# Xkr6, XK-related protein 6 in Mus musculus

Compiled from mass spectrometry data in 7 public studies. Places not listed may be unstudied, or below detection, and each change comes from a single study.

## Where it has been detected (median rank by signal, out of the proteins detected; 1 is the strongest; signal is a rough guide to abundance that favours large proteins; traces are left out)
- large intestine; rank 2000 of 7300 (1 study)
- brain; rank 4600 of 9900 (1 study)
- retina; rank 3900 of 6100 (1 study)
- cerebral cortex; rank 4800 of 8600 (1 study)
- sciatic nerve; rank 4200 of 6700 (2 studies, 3800 to 4700)
- primary neurons; rank 6300 of 9200 (1 study)

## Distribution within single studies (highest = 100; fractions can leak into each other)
- large intestine 100, brain 8

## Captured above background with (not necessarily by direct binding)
- PSD95-TurboID in stratum oriens vs control TurboID — biotinylated proteins captured from hippocampal CA1 of mice — 2.4× (n=4)